# Mus musculus Mrpl35 – Large ribosomal subunit protein bL35m

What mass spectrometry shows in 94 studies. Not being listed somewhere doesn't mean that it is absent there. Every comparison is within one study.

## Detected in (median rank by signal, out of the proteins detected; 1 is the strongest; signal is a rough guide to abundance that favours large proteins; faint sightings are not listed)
* intestinal crypts	#870 of 4100 (1 study)
* spinal cord stem cell cultures	#2300 of 7700 (1 study)
* cardiomyocytes	#2100 of 5800 (2 studies, 2000 to 2100)
* immortalized bone marrow-derived macrophages	#2500 of 6300 (1 study)
* intestinal epithelial cells	#2800 of 7300 (1 study)
* heart	#2400 of 5100 (8 studies, middle half 2200 to 2800)
* heart left ventricle	#2200 of 4200 (1 study)
* J774A.1 cells	#2700 of 5900 (1 study)
* colon epithelial cells	#2600 of 4700 (1 study)
* RAW264.7 cells	#3100 of 6200 (1 study)
* colon	#3900 of 9400 (2 studies, 3200 to 4600)
* primary myoblasts	#3100 of 6000 (1 study)
* brown adipose tissue	#3200 of 6000 (4 studies, 2000 to 5000)
* mIMCD-3 cells	#2900 of 4700 (1 study)
* lymph node T cells	#3600 of 7000 (1 study)
* right ventricle	#3000 of 4900 (1 study)
* IMG microglial cells	#3800 of 7700 (2 studies, 3000 to 4700)
* glomerulus	#3700 of 7400 (2 studies, 3200 to 4200)
* LLC cells	#3300 of 5500 (1 study)
* bone marrow inflammatory monocytes	#3700 of 6700 (1 study)
* CD4+ T cells	#3900 of 7400 (3 studies, 3700 to 4600)
* left ventricle	#3200 of 4900 (3 studies, 2400 to 3400)
* embryonic stem cells	#3600 of 6100 (5 studies, 1900 to 5100)
* jejunum	#4100 of 7600 (2 studies, 3500 to 4700)
* embryonic fibroblasts	#3900 of 6900 (6 studies, 1100 to 6000)
* kidney tubules	#3700 of 6100 (2 studies, 3500 to 3900)
* primary neurons	#4600 of 9200 (1 study)
* BV-2 cells	#4100 of 7100 (2 studies, 3200 to 4900)
* pancreatic cancer organoids	#3400 of 5100 (1 study)
* kidney	#4200 of 7400 (5 studies, 2900 to 4300)
* B16 cells	#3600 of 5600 (1 study)
* CD8+ T cells	#4200 of 7100 (5 studies, 3300 to 5500)
* kidney glomerulus	#4700 of 8800 (1 study)
* intestine	#4500 of 8000 (1 study)
* BMA3.1A7 cells	#3800 of 5500 (1 study)
* hepatocytes	#4300 of 7100 (2 studies, 4000 to 4600)
* liver	#4200 of 6800 (15 studies, middle half 3500 to 4800)
* adipose tissue	#4300 of 6500 (1 study)
* somites	#4700 of 7500 (1 study)
* spleen	#5300 of 8800 (2 studies, 5200 to 5400)
* anterior presomitic mesoderm	#4900 of 7500 (1 study)
* stomach	#4900 of 7700 (1 study)
* thymus	#5100 of 8000 (1 study)
* Th2 cells	#4900 of 7100 (1 study)
* posterior presomitic mesoderm	#5100 of 7400 (1 study)
* hippocampal neurons	#5400 of 8000 (1 study)
* fibroblasts	#5500 of 7900 (1 study)

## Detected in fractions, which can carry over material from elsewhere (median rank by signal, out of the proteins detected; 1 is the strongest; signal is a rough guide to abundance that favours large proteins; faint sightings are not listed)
* brown adipocytes, mitochondria	#730 of 3200 (1 study)
* mesothelial cells, membranes	#1200 of 6000 (1 study)
* small intestinal epithelial cells, membranes	#1500 of 6400 (1 study)

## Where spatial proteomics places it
* mitochondrion	E14TG2a cells

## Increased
* activated vs naive, in primary B cells from mouse lymph nodes: quantified only in Activated control (n=3)
* LPS and IL-4 (24 h) vs naive, in CD19+ B cells sorted from lymph nodes of adult C57BL/6 mice: quantified only in LPS + IL-4 (n=3)
* anti-CD40 + IL-4 (40 h) vs naive, in B cells purified from lymph nodes of adult C57BL/6 mice: quantified only in CD40 + IL-4 (n=3)
* anti-IgM + anti-CD40 + IL-4 (40 h) vs naive, in B cells purified from lymph nodes of adult C57BL/6 mice: quantified only in IgM + CD40 + IL-4 (n=3)
* anti-IgM + IL-4 (40 h) vs naive, in B cells purified from lymph nodes of adult C57BL/6 mice: quantified only in IgM + IL-4 (n=3)
* adenine-induced chronic kidney disease vs control diet, both vehicle-treated, in tibial bone marrow of adult male C57BL/6JCrl mice: 1.6-fold (n=5)
* CD3/CD28 activation for 48 h vs non-stimulated, empty vector, in primary CD4+ T cells from mice transduced with an empty vector: 1.7-fold (n=4)
* CD3/CD28 stimulation for 48 h vs not stimulated, Foxk1 knockout, in CD8+ T cells from wild-type mice: 2.8-fold (n=4)
* epiblast-like stem cells (72 h) vs 2iL ground state, in mouse E14Tg2a embryonic stem cells: quantified only in EpiLSC (n=3)
* 2iL to serum/LIF for 1 day vs 2iL, in mouse E14Tg2a embryonic stem cells: quantified only in SL day 1 (n=3)
* 2iL to serum/LIF for 3 days vs 2iL, in mouse E14Tg2a embryonic stem cells: quantified only in SL day 3 (n=3)
* zygotene vs leptotene spermatocytes, in sorted male germ cells from mouse testis: 3.5-fold (n=3)

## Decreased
* germline Ucp1 knockout vs wild type, in brown adipose tissue of adult mice: 1.7-fold (n=8)
* dTAG-V1 (24 h) vs DMSO, in ZFP143-FKBP knock-in E14 mouse embryonic stem cells: 1.6-fold (n=4)
* aged (24 months) vs young (2 months), in decellularized extracellular matrix of heart tissue from mice: 1.7-fold (n=3)
* LPS (24 h) vs untreated, in wild type cells, in immortalized adult-derived mouse microglial (IMG) cells: 1.5-fold (n=3)
* sepsis-associated acute kidney injury vs sepsis without kidney injury, both 24 h after LPS, in kidney of adult male C57BL/6 mice: 1.5-fold (n=6)
* CDAHFD vs regular chow, in liver of mice: 2.4-fold (n=6)
* IMT vs vehicle, both on a high-fat diet, in ultrapure mitochondria isolated from liver of adult male C57BL/6N mice on a high-fat diet: 7.3-fold (n=3)
* high-fat diet vs normal chow diet, in liver of mice: 1.7-fold (n=8)
* APP NL-G-F knock-in vs wild type, 12 months old, in CD11b-positive microglia isolated from cerebrum of mice: 1.9-fold (n=3)
* Pkp2 conditional knockout vs control, in right ventricle of mice: 1.4-fold (n=5)

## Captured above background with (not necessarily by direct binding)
* BirA*-Roquin-1 pull-down vs BirA* alone, in streptavidin pull-downs of BirA*-fusion proximity labeling in mouse embryonic fibroblasts (MEFs): 7.4-fold (n=4)
* PSD95 intrabody-TurboID vs control TurboID, AppNL-G-F mice, 6 months, in biotinylated proteins captured from hippocampal CA1 pyramidal neurons of mice: 2.7-fold (n=4)

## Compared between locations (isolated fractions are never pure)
* left atrium vs left ventricle, in heart tissue of mice: 4-fold lower (n=3)